## BCAM0299, Zinc-binding alcoholdehydrogenase in Burkholderia cenocepacia [B4EIB1]

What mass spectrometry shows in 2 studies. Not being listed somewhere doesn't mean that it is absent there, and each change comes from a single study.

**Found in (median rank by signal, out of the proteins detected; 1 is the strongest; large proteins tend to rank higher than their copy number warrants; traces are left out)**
cultured cells	rank 310 of 2200 (2 studies, 180 to 440)

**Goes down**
pglL deletion vs wild type — Burkholderia cenocepacia K56-2 whole cells grown in LB — 2.1x (n=5)
pglL and OGC double deletion vs wild type — Burkholderia cenocepacia K56-2 whole cells grown in LB — 1.9x (n=5)